## SAOUHSC_00736 – Putative lipid kinase SAOUHSC_00736, Staphylococcus aureus

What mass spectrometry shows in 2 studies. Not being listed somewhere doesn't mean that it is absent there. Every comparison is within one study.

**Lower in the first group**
Staphylococcus aureus USA300 JE2 strains grown in Mueller-Hinton broth | monensin-resistant mutant 1 vs susceptible parent strain | 1.4x (n=2)
Staphylococcus aureus USA300 JE2 strains grown in Mueller-Hinton broth | monensin-resistant mutant 2 vs susceptible parent strain | 7.2x (n=2)
Staphylococcus aureus USA300 JE2 strains grown in Mueller-Hinton broth | monensin-resistant mutant 4 vs susceptible parent strain | 9.8x (n=2)

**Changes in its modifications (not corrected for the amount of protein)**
T173 phosphorylation (Q2G084): Staphylococcus aureus NCTC 8325 cells | stp deletion vs wild type, both at pH 5.5 | 79x higher (n=4)